Title: 9530053A07Rik – RIKEN cDNA 9530053A07 gene in Mus musculus

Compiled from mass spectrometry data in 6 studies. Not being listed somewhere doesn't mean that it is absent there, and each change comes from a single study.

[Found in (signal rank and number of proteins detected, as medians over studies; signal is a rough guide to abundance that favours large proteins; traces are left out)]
* aorta | #330 of 1700 (2 studies, 290 to 370)
* small intestine epithelium | #700 of 4900 (1 study)
* calvaria | #1300 of 4600 (1 study)
* intestine | #3300 of 7800 (2 studies, 1700 to 4800)